**Tmem63a, Transmembrane protein 63a, Rattus norvegicus**

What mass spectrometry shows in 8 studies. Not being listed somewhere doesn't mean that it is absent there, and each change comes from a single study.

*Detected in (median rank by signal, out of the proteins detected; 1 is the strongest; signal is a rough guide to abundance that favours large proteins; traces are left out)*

- submandibular gland | rank 2600 of 4700 (1 study)
- R28 cells | rank 2800 of 4200 (1 study)
- INS-1 cells | rank 3100 of 5000 (1 study)
- INS-1E cells | rank 4700 of 10000 (1 study)
- bone marrow mesenchymal stromal cells | rank 4600 of 7300 (1 study)

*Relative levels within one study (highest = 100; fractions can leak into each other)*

- fractions of INS-1E cells: membranes 100, nucleus 91, whole 43, cytoplasm 4

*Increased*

- angiotumoroids of primary rat breast tumor cells co-cultured with adipose-derived microvascular fragments in low-attachment culture vs spheroids of primary rat breast tumor cells grown in low-attachment culture; angiotumoroid (tumor cells plus microvascular fragments) vs tumor cell spheroid: 1.7x (n=4)
- hippocampus of 8.5-month-old male rats; NHE6 knockout vs wild type: 1.7x (n=7)

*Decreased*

- rat alveolar macrophage NR8383 cells; iE-DAP (24 h) vs untreated: 1.6x (n=4)

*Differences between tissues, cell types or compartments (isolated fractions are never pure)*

- Rattus norvegicus INS-1E cells; cytoplasm vs total lysate: 13x lower (n=3)
- Rattus norvegicus INS-1E cells; membrane fraction vs total lysate: 1.8x higher (n=3)
- Rattus norvegicus INS-1E cells; nucleus vs total lysate: 1.8x higher (n=3)